**At4g30490 AFG1-like ATPase family protein, Arabidopsis thaliana**

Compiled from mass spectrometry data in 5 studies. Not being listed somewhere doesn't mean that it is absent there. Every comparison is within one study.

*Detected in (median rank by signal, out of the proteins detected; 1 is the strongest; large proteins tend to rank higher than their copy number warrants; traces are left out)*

seedling [#3400 of 5800 (1 study)]
root [#4700 of 7300 (2 studies, 4300 to 5100)]
whole plant [#6800 of 10000 (1 study)]

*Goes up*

nitrogen starvation vs control with nitrogen, in atg8 nine-gene mutant [Arabidopsis thaliana plants]: 11-fold (n=4)

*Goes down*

nitrogen starvation vs control with nitrogen, in atg5 knockout [Arabidopsis thaliana plants]: 4.1-fold (n=4)